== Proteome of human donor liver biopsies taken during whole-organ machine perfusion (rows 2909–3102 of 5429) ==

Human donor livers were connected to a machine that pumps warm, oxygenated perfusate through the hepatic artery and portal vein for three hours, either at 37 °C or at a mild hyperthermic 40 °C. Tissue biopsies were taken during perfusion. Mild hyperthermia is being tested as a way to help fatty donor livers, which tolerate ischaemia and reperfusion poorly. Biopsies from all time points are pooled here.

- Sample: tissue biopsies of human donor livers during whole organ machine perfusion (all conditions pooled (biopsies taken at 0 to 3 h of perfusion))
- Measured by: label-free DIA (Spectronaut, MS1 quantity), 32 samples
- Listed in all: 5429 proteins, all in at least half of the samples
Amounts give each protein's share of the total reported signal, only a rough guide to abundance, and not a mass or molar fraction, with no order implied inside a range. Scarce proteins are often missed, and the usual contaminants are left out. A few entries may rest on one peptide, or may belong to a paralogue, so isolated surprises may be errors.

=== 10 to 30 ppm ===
ATP-binding cassette sub-family B member 10, mitochondrial (ABCB10) [Q9NRK6]; ATP-binding cassette sub-family B member 6 (ABCB6) [Q9NP58]; Lysophosphatidylserine lipase ABHD12 (ABHD12) [Q8N2K0]; Actin-binding LIM protein 3 (ABLIM3) [O94929]; Long-chain-fatty-acid--CoA ligase 4 (ACSL4) [O60488]; Long-chain-fatty-acid--CoA ligase 6 (ACSL6) [Q9UKU0]; Actin, alpha skeletal muscle (ACTA1) [P68133]; Arf-GAP domain and FG repeat-containing protein 1 (AGFG1) [P52594]; Protein argonaute-1 (AGO1) [Q9UL18]; AH receptor-interacting protein (AIP) [O00170]; 5-aminolevulinate synthase, non-specific, mitochondrial (ALAS1) [P13196]; GDP-Man:Man(3)GlcNAc(2)-PP-Dol alpha-1,2-mannosyltransferase (ALG11) [Q2TAA5].
Dol-P-Man:Man(7)GlcNAc(2)-PP-Dol alpha-1,6-mannosyltransferase (ALG12) [Q9BV10]; Anoctamin-10 (ANO10) [Q9NW15]; Aquaporin-1 (AQP1) [P29972]; Serine/threonine-protein kinase A-Raf (ARAF) [P10398]; Rho GTPase-activating protein 35 (ARHGAP35) [Q9NRY4]; Rho guanine nucleotide exchange factor 10-like protein (ARHGEF10L) [Q9HCE6]; E3 ubiquitin-protein ligase ARIH1 (ARIH1) [Q9Y4X5]; V-type proton ATPase subunit D (ATP6V1D) [Q9Y5K8]; Phospholipid-transporting ATPase IC (ATP8B1) [O43520]; BPTF-associated chromatin complex component 1 (BACC1) [Q8IXM2]; BAR/IMD domain-containing adapter protein 2 (BAIAP2) [Q9UQB8]; Branched-chain-amino-acid aminotransferase, mitochondrial (BCAT2) [O15382].
Ribosome biogenesis protein BRX1 homolog (BRIX1) [Q8TDN6]; BRO1 domain-containing protein BROX (BROX) [Q5VW32]; Protein BUD31 homolog (BUD31) [P41223]; Complement C2 (C2) [P06681]; Cathelicidin antimicrobial peptide (CAMP) [P49913]; Calmodulin-regulated spectrin-associated protein 3 (CAMSAP3) [Q9P1Y5]; Caspase-3 (CASP3) [P42574]; Caspase-4 (CASP4) [P49662]; Complement component C1q receptor (CD93) [Q9NPY3]; Cell division cycle 5-like protein (CDC5L) [Q99459]; Cerebral dopamine neurotrophic factor (CDNF) [Q49AH0]; Choline/ethanolaminephosphotransferase 1 (CEPT1) [Q9Y6K0].
Mitochondrial intermembrane space import and assembly protein 40 (CHCHD4) [Q8N4Q1]; Coiled-coil-helix-coiled-coil-helix domain-containing protein 7 (CHCHD7) [Q9BUK0]; Lipid transferase CIDEB (CIDEB) [Q9UHD4]; Chloride channel CLIC-like protein 1 (CLCC1) [Q96S66]; ATP-dependent Clp protease proteolytic subunit, mitochondrial (CLPP) [Q16740]; Ciliary neurotrophic factor receptor subunit alpha (CNTFR) [P26992]; Conserved oligomeric Golgi complex subunit 7 (COG7) [P83436]; COMM domain-containing protein 3 (COMMD3) [Q9UBI1]; Cytochrome c oxidase subunit 7B, mitochondrial (COX7B) [P24311]; Crk-like protein (CRKL) [P46109]; Cysteine and glycine-rich protein 2 (CSRP2) [Q16527]; Cullin-2 (CUL2) [Q13617].
Transmembrane reductase CYB561D2 (CYB561D2) [O14569]; Cytochrome b-245 chaperone 1 (CYBC1) [Q9BQA9]; Dystroglycan 1 (DAG1) [Q14118]; Probable ATP-dependent RNA helicase DDX46 (DDX46) [Q7L014]; DmX-like protein 1 (DMXL1) [Q9Y485]; DnaJ homolog subfamily B member 12 (DNAJB12) [Q9NXW2]; DnaJ homolog subfamily C member 7 (DNAJC7) [Q99615]; Dynein light chain Tctex-type 3 (DYNLT3) [P51808]; Zinc phosphodiesterase ELAC protein 2 (ELAC2) [Q9BQ52]; Elongator complex protein 3 (ELP3) [Q9H9T3]; Epsin-1 (EPN1) [Q9Y6I3]; Endoplasmic reticulum-Golgi intermediate compartment protein 2 (ERGIC2) [Q96RQ1].
Endoplasmic reticulum lectin 1 (ERLEC1) [Q96DZ1]; FYVE, RhoGEF and PH domain-containing protein 4 (FGD4) [Q96M96]; FHF complex subunit HOOK interacting protein 2A (FHIP2A) [Q5W0V3]; Flavin-containing monooxygenase 2 (FMO2) [Q99518]; FAD-dependent oxidoreductase domain-containing protein 1 (FOXRED1) [Q96CU9]; RNA-binding protein FUS (FUS) [P35637]; Ras GTPase-activating protein-binding protein 2 (G3BP2) [Q9UN86]; Cyclin-G-associated kinase (GAK) [O14976]; Glutamate--cysteine ligase regulatory subunit (GCLM) [P48507]; GTPase IMAP family member 1 (GIMAP1) [Q8WWP7]; Glutaminase kidney isoform, mitochondrial (GLS) [O94925]; Ganglioside GM2 activator (GM2A) [P17900].
Golgi SNAP receptor complex member 2 (GOSR2) [O14653]; GRIP1-associated protein 1 (GRIPAP1) [Q4V328]; Huntingtin-interacting protein 1-related protein (HIP1R) [O75146]; Probable gluconokinase (IDNK) [Q5T6J7]; Interferon-induced 35 kDa protein (IFI35) [P80217]; Immunoglobulin lambda-like polypeptide 5 (IGLL5) [B9A064]; Integrin-linked kinase-associated serine/threonine phosphatase 2C (ILKAP) [Q9H0C8]; Inositol monophosphatase 1 (IMPA1) [P29218]; Integrator complex subunit 13 (INTS13) [Q9NVM9]; Protein jagunal homolog 1 (JAGN1) [Q8N5M9]; KN motif and ankyrin repeat domain-containing protein 1 (KANK1) [Q14678]; E3 ubiquitin-protein ligase KCMF1 (KCMF1) [Q9P0J7].
ATP-sensitive inward rectifier potassium channel 14 (KCNJ14) [Q9UNX9]; Galectin-9 (LGALS9) [O00182]; Leucine-rich repeat-containing protein 57 (LRRC57) [Q8N9N7]; Microtubule-associated protein 1S (MAP1S) [Q66K74]; Microtubule-associated protein RP/EB family member 3 (MAPRE3) [Q9UPY8]; Macrophage receptor MARCO (MARCO) [Q9UEW3]; Methionine--tRNA ligase, mitochondrial (MARS2) [Q96GW9]; Methionine aminopeptidase 2 (METAP2) [P50579]; E3 ubiquitin-protein ligase makorin-2 (MKRN2) [Q9H000]; Protein MON2 homolog (MON2) [Q7Z3U7]; Mitochondrial pyruvate carrier 1 (MPC1) [Q9Y5U8]; Large ribosomal subunit protein mL38 (MRPL38) [Q96DV4].
Small ribosomal subunit protein bS16m (MRPS16) [Q9Y3D3]; Small ribosomal subunit protein mS25 (MRPS25) [P82663]; mRNA turnover protein 4 homolog (MRTO4) [Q9UKD2]; Cytochrome c oxidase subunit 1 (MT-CO1) [P00395]; Metallothionein-1M (MT1M) [Q8N339]; Exosome RNA helicase MTR4 (MTREX) [P42285]; Unconventional myosin-VI (MYO6) [Q9UM54]; NAD(P)H-hydrate epimerase (NAXE) [Q8NCW5]; Nuclear cap-binding protein subunit 2 (NCBP2) [P52298]; Nuclear receptor coactivator 5 (NCOA5) [Q9HCD5]; NADH dehydrogenase [ubiquinone] 1 alpha subcomplex subunit 1 (NDUFA1) [O15239]; Protein arginine methyltransferase NDUFAF7, mitochondrial (NDUFAF7) [Q7L592].
Notchless protein homolog 1 (NLE1) [Q9NVX2]; 60S ribosomal export protein NMD3 (NMD3) [Q96D46]; N-myc-interactor (NMI) [Q13287]; Carboxyl-terminal PDZ ligand of neuronal nitric oxide synthase protein (NOS1AP) [O75052]; Nardilysin (NRDC) [O43847]; Neuropilin-1 (NRP1) [O14786]; Cytosolic purine 5'-nucleotidase (NT5C2) [P49902]; Protein numb homolog (NUMB) [P49757]; Nuclear pore complex protein Nup153 (NUP153) [P49790]; Protein OS-9 (OS9) [Q13438]; Palladin (PALLD) [Q8WX93]; PALM2-AKAP2 fusion protein (PALM2AKAP2) [Q9Y2D5].
Protein PALS2 (PALS2) [Q9NZW5]; 4'-phosphopantetheine phosphatase (PANK4) [Q9NVE7]; Poly(A) polymerase alpha (PAPOLA) [P51003]; Presenilin-associated rhomboid-like protein, mitochondrial (PARL) [Q9H300]; Pre-B-cell leukemia transcription factor-interacting protein 1 (PBXIP1) [Q96AQ6]; 28 kDa heat- and acid-stable phosphoprotein (PDAP1) [Q13442]; Platelet endothelial cell adhesion molecule (PECAM1) [P16284]; 6-phosphofructo-2-kinase/fructose-2,6-bisphosphatase 2 (PFKFB2) [O60825]; Phosphatidylinositol 5-phosphate 4-kinase type-2 alpha (PIP4K2A) [P48426]; Type 1 phosphatidylinositol 4,5-bisphosphate 4-phosphatase (PIP4P1) [Q86T03]; Pleckstrin homology domain-containing family F member 1 (PLEKHF1) [Q96S99]; DNA-directed RNA polymerase II subunit RPB2 (POLR2B) [P30876].
DNA-directed RNA polymerase III subunit RPC2 (POLR3B) [Q9NW08]; Platelet basic protein (PPBP) [P02775]; Peptidyl-prolyl cis-trans isomerase-like 1 (PPIL1) [Q9Y3C6]; Protoporphyrinogen oxidase (PPOX) [P50336]; cAMP-dependent protein kinase type II-beta regulatory subunit (PRKAR2B) [P31323]; Interferon-inducible double-stranded RNA-dependent protein kinase activator A (PRKRA) [O75569]; Vitamin K-dependent protein C (PROC) [P04070]; U4/U6 small nuclear ribonucleoprotein Prp31 (PRPF31) [Q8WWY3]; Pre-mRNA-processing factor 6 (PRPF6) [O94906]; Glutaminyl-peptide cyclotransferase-like protein (QPCTL) [Q9NXS2]; RNA-binding protein 12 (RBM12) [Q9NTZ6]; N-acylglucosamine 2-epimerase (RENBP) [P51606].
Reticulophagy regulator 3 (RETREG3) [Q86VR2]; Raftlin (RFTN1) [Q14699]; E3 ubiquitin-protein ligase RNF213 (RNF213) [Q63HN8]; Replication protein A 14 kDa subunit (RPA3) [P35244]; Regulation of nuclear pre-mRNA domain-containing protein 1B (RPRD1B) [Q9NQG5]; Ribosomal L1 domain-containing protein 1 (RSL1D1) [O76021]; Rhotekin (RTKN) [Q9BST9]; Retinoic acid receptor RXR-gamma (RXRG) [P48443]; Protein S100-A11 (S100A11) [P31949]; Secretory carrier-associated membrane protein 3 (SCAMP3) [O14828]; Sec1 family domain-containing protein 2 (SCFD2) [Q8WU76]; Splicing factor 1 (SF1) [Q15637].
SH2 domain-containing protein 4A (SH2D4A) [Q9H788]; S-phase kinase-associated protein 1 (SKP1) [P63208]; Excitatory amino acid transporter 3 (SLC1A1) [P43005]; Solute carrier family 25 member 16 (SLC25A16) [P16260]; Mitochondrial adenyl nucleotide antiporter SLC25A24 (SLC25A24) [Q6NUK1]; Mitochondrial outer membrane protein SLC25A46 (SLC25A46) [Q96AG3]; SLC35A4 upstream open reading frame protein (SLC35A4) [L0R6Q1]; Adenosine 3'-phospho 5'-phosphosulfate transporter 1 (SLC35B2) [Q8TB61]; Solute carrier family 66 member 2 (SLC66A2) [Q8N2U9]; Sodium- and chloride-dependent GABA transporter 1 (SLC6A1) [P30531]; Sodium- and chloride-dependent taurine transporter (SLC6A6) [P31641]; SWI/SNF complex subunit SMARCC2 (SMARCC2) [Q8TAQ2].
Sorting nexin-4 (SNX4) [O95219]; StAR-related lipid transfer protein 5 (STARD5) [Q9NSY2]; Syntaxin-16 (STX16) [O14662]; Supervillin (SVIL) [O95425]; Deoxyribonuclease TATDN1 (TATDN1) [Q6P1N9]; TBC1 domain family member 17 (TBC1D17) [Q9HA65]; TBC1 domain family member 24 (TBC1D24) [Q9ULP9]; Transferrin receptor protein 1 (TFRC) [P02786]; Thyroid hormone receptor-associated protein 3 (THRAP3) [Q9Y2W1]; THUMP domain-containing protein 1 (THUMPD1) [Q9NXG2]; Thy-1 membrane glycoprotein (THY1) [P04216]; Nucleolysin TIAR (TIAL1) [Q01085].
Complex I assembly factor TIMMDC1, mitochondrial (TIMMDC1) [Q9NPL8]; Trimethyllysine dioxygenase, mitochondrial (TMLHE) [Q9NVH6]; Protein O-mannosyl-transferase TMTC3 (TMTC3) [Q6ZXV5]; Tumor necrosis factor alpha-induced protein 2 (TNFAIP2) [Q03169]; Tumor protein D54 (TPD52L2) [O43399]; Tropomyosin alpha-1 chain (TPM1) [P09493]; TRIO and F-actin-binding protein (TRIOBP) [Q9H2D6]; Ubiquitin/ISG15-conjugating enzyme E2 L6 (UBE2L6) [O14933]; Ubiquitin carboxyl-terminal hydrolase 24 (USP24) [Q9UPU5]; Intermembrane lipid transfer protein VPS13C (VPS13C) [Q709C8]; Vacuolar protein sorting-associated protein 45 (VPS45) [Q9NRW7]; WD repeat-containing protein 13 (WDR13) [Q9H1Z4].
WD repeat-containing protein 44 (WDR44) [Q5JSH3]; Centromere/kinetochore protein zw10 homolog (ZW10) [O43264].